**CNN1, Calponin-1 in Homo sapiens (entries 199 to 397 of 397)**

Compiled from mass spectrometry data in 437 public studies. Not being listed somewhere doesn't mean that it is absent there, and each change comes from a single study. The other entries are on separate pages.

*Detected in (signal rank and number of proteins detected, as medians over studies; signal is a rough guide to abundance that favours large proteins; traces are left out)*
- osteoblasts  #2500 of 7100 (1 study)
- HMC3 cells  #2600 of 8100 (2 studies, 1300 to 4000)
- frontal cortex  #1900 of 4100 (3 studies, 1700 to 2600)
- pancreas  #1500 of 2600 (5 studies, 170 to 3500)
- H226 cells  #1700 of 3100 (1 study)
- liver  #2100 of 4800 (9 studies, middle half 1600 to 2800)
- choroid plexus organoids  #2400 of 6300 (1 study)
- glioblastoma  #2800 of 8300 (2 studies, 1800 to 3900)
- iPSC-derived cardiomyocyte differentiation culture  #2100 of 4400 (1 study)
- kidney tubules  #2200 of 5000 (1 study)
- medulloblastoma  #2900 of 8200 (1 study)
- medulloblastoma tumor  #2900 of 8300 (1 study)
- skull  #1900 of 3300 (1 study)
- hippocampus  #2100 of 4100 (2 studies, 1400 to 2800)
- cerebral organoids  #2600 of 6500 (2 studies, 1600 to 3700)
- SK-OV-3 cells  #2300 of 4900 (1 study)
- trophoblast stem cells  #2300 of 4400 (1 study)
- synovial fibroblasts  #2200 of 4100 (2 studies, 1300 to 3200)
- left ventricle myocardium  #1900 of 2800 (1 study)
- skin tumor  #2800 of 6500 (1 study)
- brown adipocytes  #2000 of 3100 (1 study)
- white matter  #3000 of 6900 (1 study)
- intracellular in epithelial cells (Pseudomonas aeruginosa with Homo sapiens)  #2400 of 4200 (1 study)
- A2780 cells  #2900 of 6100 (4 studies, 800 to 3700)
- HUVEC  #3100 of 6800 (2 studies, 2000 to 4300)
- glioma stem cells  #2800 of 5300 (2 studies, 2400 to 3200)
- DAOY cells  #3300 of 7000 (1 study)
- DKFZ-BT66 cells  #3000 of 5700 (1 study)
- fibroblasts (Homo sapiens with human cytomegalovirus)  #3200 of 6600 (1 study)
- iPSC-derived macrophages  #3800 of 9100 (1 study)
- HPNE cells  #2800 of 4900 (1 study)
- K562 cells  #3500 of 7700 (5 studies, 1600 to 5900)
- DKFZ-BT40 cells  #3300 of 5600 (1 study)
- SCC13 cells  #2900 of 4400 (1 study)
- SK-MEL-147 cells  #3900 of 8000 (1 study)
- colon organoids  #4100 of 7500 (1 study)
- Merkel cell carcinoma xenograft tumor (Homo sapiens with Mus musculus)  #4900 of 11000 (1 study)
- GAMG cells  #4000 of 7000 (2 studies, 3300 to 4700)
- embryonic stem cells  #4400 of 7200 (5 studies, 2200 to 6500)
- iPSC-derived midbrain progenitor cells  #4700 of 6700 (1 study)
- U-87 MG cells  #4900 of 7400 (1 study)
- SH-SY5Y cells  #5500 of 8400 (1 study)
- ARPE-19 cells  #5600 of 8300 (1 study)
- mobilized peripheral blood CD34+ cells  #5700 of 8300 (1 study)
- LS180 cells  #7200 of 11000 (1 study)
- HCT116 cells  #7300 of 11000 (1 study)

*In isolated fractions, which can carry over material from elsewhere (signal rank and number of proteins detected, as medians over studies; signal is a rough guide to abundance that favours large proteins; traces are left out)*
- aorta, heparin cation exchange peak  #13 of 1900 (1 study)
- stomach, ultrafiltrate below 10 kDa  #16 of 1700 (1 study)
- aorta, whole extract  #27 of 1200 (1 study)
- atherosclerotic plaque, culture medium  #45 of 470 (1 study)
- aorta, anion exchange late peak  #75 of 1200 (1 study)
- cerebral cortex, microvessels  #180 of 6100 (1 study)
- aorta, anion exchange early peak  #100 of 1200 (1 study)
- U2OS cells, microtubule-enriched residue  #190 of 2800 (1 study)
- IMR-90 cells, insoluble fraction  #360 of 7300 (1 study)
- appendix, lysosome-enriched fraction  #270 of 2100 (1 study)
- amniotic epithelial cells, culture medium  #240 of 890 (1 study)
- cancer-associated myofibroblasts, culture medium  #260 of 1000 (1 study)
- fibroblasts, nucleus  #670 of 6600 (1 study)
- fibroblasts, nucleus (Homo sapiens with Murine respirovirus)  #680 of 6600 (1 study)
- placenta, extracellular matrix  #280 of 1100 (1 study)
- amniotic mesenchymal stem cells, culture medium  #270 of 970 (1 study)
- IMR-90 cells, soluble fraction  #760 of 7100 (1 study)
- skin, cellular extract  #390 of 1500 (1 study)
- stem cells from human exfoliated deciduous teeth, culture medium  #540 of 2100 (1 study)
- foreskin fibroblasts, cytoplasm  #1100 of 5900 (1 study)
- iPSC-derived cardiac fibroblast matrix, decellularized extracellular matrix  #1300 of 5700 (1 study)
- fibroblasts, organelles (Homo sapiens with Murine respirovirus)  #1500 of 6700 (1 study)
- foreskin fibroblasts, nucleus  #1300 of 4500 (1 study)
- angular gyrus, sarkosyl-insoluble fraction  #1800 of 7500 (1 study)
- fibroblasts, organelles  #1800 of 6700 (1 study)

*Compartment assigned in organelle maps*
- cytoplasm  MRC-5 cells, fibroblasts
- nucleus  U2OS cells, SGBS preadipocytes

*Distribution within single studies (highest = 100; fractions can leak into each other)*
- liver cancer cell lines 100, bone cancer cell lines 94, soft tissue cancer cell lines 52, biliary tract cancer cell lines 52, down to stomach cancer cell lines 15
- CAL-51 cells 100, HCC1143 cells 23, BT-20 cells 16, HCC38 cells 15, down to MDA-MB-157 cells 11
- hepatic stellate cells 100
- foreskin fibroblasts 100, embryoid bodies 62, induced pluripotent stem cells 41
- induced pluripotent stem cells 100, HT-29 cells 14, RKO cells 9
- embryoid bodies 100, foreskin fibroblasts 52, embryonic stem cells 35
- fibroblastic foci 100, mature scar 37, lung alveoli 4
- iPSC-derived endothelial cells 100, induced pluripotent stem cells 17
- fractions of trophectoderm stem cells: whole 100
- white adipose tissue 100, stromal vascular fraction 54
- U2OS cells 100, RPE1 cells 5, HEK293T cells 3, HCT116 cells 2
- SNU-182 cells 100, PH5CH hepatocytes 14, SNU-387 cells 5, Huh7 cells 5, down to HuH-1 cells 1
- SK-MEL-147 cells 100, NCI-H1975 cells 38, K562 cells 18
- U2OS cells 100, GAMG cells 7, MCF7 cells 3, LNCaP cells 1, down to Jurkat cells 1
- SNU-182 cells 100, PH5CH cells 14, PH5CM-LTb1 cells 6, PH5CH-LTm cells 6, down to HuH-1 cells 1
- pancreatic stellate cells 100, PANC-1 and stellate cell co-culture 41
- pancreatic stellate cells 100, PANC-1 and stellate cell co-culture 18, PANC-1 cells 1
- gastric tumor stroma 100, gastric tumor tissue immune cells 2, gastric tumor tissue 1
- fractions of aorta: whole extract 100, anion exchange late peak 24, anion exchange early peak 19
- fractions of aorta: heparin cation exchange peak 100, whole extract 52, anion exchange late peak 6

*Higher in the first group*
- osteogenic induction for 14 days vs growth medium (day 0), mock control cells [human ASC/TERT1 adipose-derived mesenchymal stem cells carrying an empty vector]: 3.6x (n=3)
- osteogenic induction for 14 days vs growth medium (day 0), control shRNA cells [human ASC/TERT1 adipose-derived mesenchymal stem cells carrying a control shRNA vector]: quantified only in shCtrl day 14 (n=3)
- colorectal cancer vs adenoma [colorectal carcinoma tissue vs colorectal adenoma tissue]: 2.7x (n=30)
- embryoid bodies vs iPSCs [embryoid bodies differentiated from human hi12 iPSCs vs human hi12 induced pluripotent stem cells]: 1.5x (n=3)
- embryoid body differentiation vs undifferentiated stem cells [embryoid bodies differentiated from human H9 embryonic stem cells vs human H9 embryonic stem cells]: 2.8x (n=3)
- embryoid body differentiation vs undifferentiated stem cells [embryoid bodies differentiated from human HS980 embryonic stem cells vs human HS980 embryonic stem cells]: 1.4x (n=3)
- DAP5 shRNA knockdown vs non-targeting shRNA [human H9 embryonic stem cells grown on Matrigel after passage on mouse feeder fibroblasts]: 2.5x (n=4)
- invasive carcinoma vs FOXJ1-negative epithelium [laser-microdissected epithelial cells from human fallopian tube lesions and high-grade serous carcinoma]: 1.8x (n=6)
- ATP5F1B knockout vs wild type [human HEK293 cells]: quantified only in ATP5F1B KO (n=3)
- hypoxia (1% O2, 1 week) vs normoxia (21% O2) [human HEK293 wild-type cells]: 6.7x (n=3)
- JMJD5 knockout vs wild type [human HepG2 cells]: 1.8x (n=3)
- CD44 siRNA knockdown vs control [human Hs578T breast cancer cells]: 1.3x (n=3)
- DMAG-17 (3 days) vs untreated [proliferative early-passage human IMR90 lung fibroblasts]: 1.6x (n=3)
- induced hepatocytes vs iPSCs, both control [induced hepatocytes differentiated from human iPSCs in culture vs human induced pluripotent stem cells]: 4.5x (n=5)
- pro-fibrotic conditions (no bFGF, higher seeding density) vs control (bFGF) [decellularized extracellular matrix deposited by iPSC-derived cardiac fibroblasts]: 43x (n=3)
- day 60 vs day 5 of maturation, wild type [human iPSC-derived cardiomyocytes]: 16x (n=3)
- day 60 vs day 5 of maturation, cTnC D65A mutant [human iPSC-derived cardiomyocytes]: 12x (n=3)
- iPSC-derived endothelial cells (day 21) vs undifferentiated iPSCs [human iPSC-derived endothelial cells vs human induced pluripotent stem cells]: 5x (n=3)
- day 17 of differentiation vs day 0 [human induced pluripotent stem cells differentiated into keratinocytes in culture]: 5.2x (n=5)
- day 7 of differentiation vs day 0 iPSCs [human Ff-I01 iPSCs differentiated into hepatocyte-like cells in 2D culture]: 1.6x (n=3)
- day 17 of differentiation vs day 0 iPSCs [human Ff-I01 iPSCs differentiated into hepatocyte-like cells in 2D culture]: 3.1x (n=2)
- day 21 of differentiation vs day 0 iPSCs [human Ff-I01 iPSCs differentiated into hepatocyte-like cells in 2D culture]: 3.7x (n=3)
- LIN28A overexpression vs empty vector [human K562 cells stably transduced with a lentiviral vector]: 1.9x (n=3)
- TGF-β1 (96 h) vs untreated [culture medium of human kidney PDGFRβ+ mesenchymal cells]: 1.3x (n=3)
- TGF-β for 48 h (samples labelled tgfb_1ug) vs untreated [primary human kidney proximal tubular epithelial cells (hTECs) expanded in culture]: 1.8x (n=3)
- TGF-β for 48 h (samples labelled tgfb_2ug) vs untreated [primary human kidney proximal tubular epithelial cells (hTECs) expanded in culture]: 1.8x (n=3)
- lymphocyte-rich hepatocellular carcinoma vs adjacent normal tissue [formalin-fixed paraffin-embedded liver tissue from patients with hepatocellular carcinoma]: 5.1x (n=13)
- baicalein vs control, both stimulated with TGF-β1 [human MRC-5 lung fibroblast cells]: 1.8x (n=3)
- RMC-7977 (168 h) vs DMSO [human PANC-1 pancreatic cancer cells]: 2.6x (n=3)
- pancreatic ductal adenocarcinoma vs normal [formalin-fixed paraffin-embedded pancreas tissue from people]: 9.1x (n=9)
- HFrEF with right ventricular dysfunction vs non-failing donor hearts [right ventricular myocardium of human hearts]: 3.9x (n=10)
- 10 µM TBBPA vs DMSO (8 days) [in vitro differentiated human SGBS adipocytes]: 1.7x (n=4)
- leiomyosarcoma vs undifferentiated pleomorphic sarcoma [formalin-fixed paraffin-embedded soft tissue sarcoma tumours from patients]: 52x (n=10)
- temozolomide for 10 days vs untreated [human U251 glioblastoma cells under continuous temozolomide treatment]: quantified only in Day 10 (n=5)
- aging vs control [human WI-38 fibroblast cells]: 7.4x

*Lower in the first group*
- adrenocortical tumour vs normal adrenal tissue [adrenal gland tissue from children]: 9.9x (n=32)
- adipogenic differentiation (14 days) vs undifferentiated [human bone marrow-derived mesenchymal stromal cells expanded in culture]: 4.6x (n=5)
- triple-negative breast tumor vs matched adjacent non-tumor tissue [surgically resected breast tissue from patients with triple-negative breast cancer]: 2.1x (n=9)
- complicated lesion vs atheromatous plaque [human carotid artery tissue]: 6.8x (n=5)
- complicated lesion vs atheromatous plaque [human carotid artery tissue]: quantified only in Atheroma (n=5)
- colorectal cancer tumor vs adjacent normal tissue [colon tissue from colorectal cancer patients]: 2.3x (n=45)
- colorectal adenocarcinoma vs matched benign colonic mucosa [colorectal adenocarcinoma tissue of colorectal cancer patients vs colonic mucosa of colorectal cancer patients]: 2x (n=15)
- cortical organoids (IDMA medium) vs undifferentiated iPSCs [10-week cortical organoids differentiated from human induced pluripotent stem cells vs human induced pluripotent stem cells (UCLiOO017-A-1 line)]: quantified only in iPSC (n=3)
- conversion into adipocyte-like cells vs non-converted fibroblasts [normal human dermal fibroblasts cultured in vitro]: 16x (n=6)
- 14 days of differentiation (PBS) vs undifferentiated [human neural stem cells differentiated in culture for 14 days vs human neural stem cells in culture]: 2.6x (n=3)
- rosiglitazone vs solvent control [adipocytes differentiated in culture from stromal vascular fraction cells of human subcutaneous adipose tissue]: 2.7x (n=7)
- HNF4A DNA-binding domain deletion vs wild type, at day 16 [immature hepatocytes (day 16 of differentiation) derived from human embryonic stem cells]: 13x (n=4)
- PRMT6 knockout vs none, both in JMJD5 knockout cells [human HepG2 cells]: 2.2x (n=3)
- HCMV infection (48 h) vs mock, in wild-type cells [human HFF-1 foreskin fibroblasts]: 1.7x (n=4)
- HCMV infection (72 h) vs mock, in wild-type cells [human HFF-1 foreskin fibroblasts]: 2.2x (n=4)
- HCMV infection (48 h) vs mock, in ZAP knockout cells [human HFF-1 foreskin fibroblasts]: 1.5x (n=4)
- HCMV infection (72 h) vs mock, in ZAP knockout cells [human HFF-1 foreskin fibroblasts]: 1.5x (n=4)
- Torin2 (24 h) vs DMSO [human HMC3 microglial cells]: 1.8x (n=3)
- replicative senescent vs proliferative [NP-40-insoluble fraction of human IMR90 lung fibroblasts]: 1.5x (n=4)
- Inflachromene (5 days) vs untreated [proliferative early-passage human IMR90 lung fibroblasts]: 1.9x (n=3)
- replicative senescent vs proliferative cells [human IMR90 lung fibroblasts]: 1.6x (n=4)
- Ngn2-induced neurons (18 days) vs hiPSCs [human hiPSC-derived Ngn2-induced neurons vs human hiPSCs]: 12x (n=2)
- day 1 vs day 0 of neuronal differentiation [H9 human embryonic stem cells differentiating into induced neurons by NGN2 induction]: 1.8x (n=2)
- day 2 vs day 0 of neuronal differentiation [H9 human embryonic stem cells differentiating into induced neurons by NGN2 induction]: 4.4x (n=2)
- day 4 vs day 0 of neuronal differentiation [H9 human embryonic stem cells differentiating into induced neurons by NGN2 induction]: 6.3x (n=2)
- day 6 vs day 0 of neuronal differentiation [H9 human embryonic stem cells differentiating into induced neurons by NGN2 induction]: 6.7x (n=2); this study has 3 more such comparisons
- iPSC 201B7 vs parental dermal fibroblasts [human induced pluripotent stem cells 201B7 vs human dermal fibroblasts HDF1388 in culture]: 2.9x (n=3)
- aneurysm tissue without thrombus vs control aorta [infrarenal abdominal aorta tissue from human adults]: 15x (n=5)
- day 3 of neuronal differentiation vs undifferentiated iPSCs [human KOLF2.1J iPSCs differentiated into neurons in culture]: quantified only in day 0 (n=5)
- day 1 vs day 0 of doxycycline-induced NGN3 differentiation [human NGN3-inducible iPSC-derived neurons (NGN3m line) differentiated in culture]: 2.3x (n=3)
- day 3 vs day 0 of doxycycline-induced NGN3 differentiation [human NGN3-inducible iPSC-derived neurons (NGN3m line) differentiated in culture]: quantified only in Day 0 (n=3)
- day 5 vs day 0 of doxycycline-induced NGN3 differentiation [human NGN3-inducible iPSC-derived neurons (NGN3m line) differentiated in culture]: quantified only in Day 0 (n=3)
- day 9 of differentiation vs day 0 iPSCs [human Ff-I01 iPSCs differentiated into hepatocyte-like cells in 2D culture]: 2.2x (n=3)
- day 11 of differentiation vs day 0 iPSCs [human Ff-I01 iPSCs differentiated into hepatocyte-like cells in 2D culture]: 2x (n=3)
- hepatocellular carcinoma vs intrahepatic cholangiocarcinoma on normal liver [fresh-frozen tumour tissue from patients with liver or bile duct cancers]: 6.4x (n=6)
- liver metastasis vs normal adjacent colon mucosa [liver tissue of patients with metastatic colorectal cancer vs colon tissue of patients with metastatic colorectal cancer]: 5.3x (n=4)
- large cell carcinoma vs adenocarcinoma [early-stage non-small cell lung cancer tumours]: 1.6x (n=22)
- day 59 duct-like organoids vs day 13 pancreatic progenitors [pancreatic cells differentiated in vitro from human embryonic stem cell line HUES8]: 4.8x (n=3)
- prostate cancer (all five grades pooled) vs benign prostatic hyperplasia [prostate tissue from men after radical prostatectomy]: 3.8x (n=5)
- differentiation for 10 days vs undifferentiated, wild type [human SH-SY5Y neuroblastoma cells]: 1.7x (n=3)
- 2 days after wounding vs 1 day after wounding [full-thickness skin biopsies from leg wounds of healthy older adults]: 2.1x (n=14)
- 7 days after wounding vs 1 day after wounding [full-thickness skin biopsies from leg wounds of healthy older adults]: 2.2x (n=14)
- 8 days vs 0 min of differentiation [human pluripotent stem cells differentiating into cerebral organoids]: 1.4x (n=4)
- GPX1 shRNA knockdown vs non-targeting control shRNA [human T-5H-FC#1 myxoid liposarcoma model cells transduced with lentiviral shRNA, grown as adherent monolayer cultures]: 7.5x (n=3)
- 2% DMSO vs N2B27 medium without DMSO [human naive pluripotent stem cells differentiated in 2D culture toward trophectoderm]: 2.2x

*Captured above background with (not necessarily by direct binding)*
- RNA1.2 sense probe vs antisense probe [lncRNA RAP-MS pull-downs from human foreskin fibroblasts lytically infected with HCMV Toledo]: quantified only in RNA1.2 sense (n=2)
- RNA4.9 sense probe vs antisense probe [lncRNA RAP-MS pull-downs from human foreskin fibroblasts lytically infected with HCMV Toledo]: quantified only in RNA4.9 sense (n=2)
- GFP-VPS4a pull-down vs GFP control pull-down [anti-GFP pull-downs from human U2OS cells]: quantified only in VPS4a bait (n=3)

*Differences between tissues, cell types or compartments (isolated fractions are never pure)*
- anion exchange late peak vs protein extract [guanidine-HCl extracts of thoracic aortic aneurysm tissue from patients]: 3.7x lower (n=3)
- anion exchange early peak vs protein extract [guanidine-HCl extracts of thoracic aortic aneurysm tissue from patients]: 5.3x lower (n=3)
- heparin cation exchange peak vs protein extract [guanidine-HCl extracts of thoracic aortic aneurysm tissue from patients]: 1.7x higher (n=4)
- cancer-associated fibroblasts vs cancer cell lines [Homo sapiens]: 73x higher (n=3)
- isolated cerebral vessels vs bulk cortical tissue [cortical brain tissue of healthy adult humans]: 19x higher (n=4)
- cultured fibroblasts vs cultured keratinocytes [Homo sapiens]: 4.3x lower (n=5)
- epithelium overlying fibroblastic foci vs IPF alveoli [laser-capture microdissected formalin-fixed lung tissue from humans]: 3.5x higher (n=11)
- fibroblastic focus vs adjacent alveoli [Homo sapiens]: 19x higher (n=6)
- fibroblastic foci vs IPF alveoli [laser-capture microdissected formalin-fixed lung tissue from humans]: 130x higher (n=12)
- fibroblasts vs iPSCs [Homo sapiens]: 2.4x higher (n=3)
- foreskin fibroblasts vs H9 embryonic stem cells [Homo sapiens]: 1.5x higher (n=3)
- tumor cell regions vs cancer-associated fibroblast regions [Homo sapiens]: 96x lower (n=3)
- hepatic stellate cells vs hepatocytes [Homo sapiens]: quantified only in Stellate cells (n=3)
- HepG2 cells vs PH5CH hepatocytes [Homo sapiens]: 8.3x lower (n=3)
- HLE cells vs PH5CH hepatocytes [Homo sapiens]: 6.4x lower (n=3)
- HT-29 cells vs iPSCs [Homo sapiens]: 7x lower (n=3)
- HUVECs vs iPSCs [Homo sapiens]: quantified only in iPSC (n=3)
- blood vessels vs alveoli [laser-microdissected formalin-fixed paraffin-embedded lung sections from people with idiopathic pulmonary fibrosis]: 26x higher (n=3)
- stroma vs tumor epithelium [Homo sapiens]: 27x higher (n=15)
- RKO cells vs iPSCs [Homo sapiens]: 11x lower (n=3)
- tumor cell compartment vs stroma compartment, primary tumor [Homo sapiens]: quantified only in Primary stroma (n=12)
- fibroblast-like synoviocytes vs mesenchymal stromal cells [Homo sapiens]: 24x lower (n=5)
- whole adipose tissue vs stromal vascular fraction [Homo sapiens]: 1.9x higher (n=7)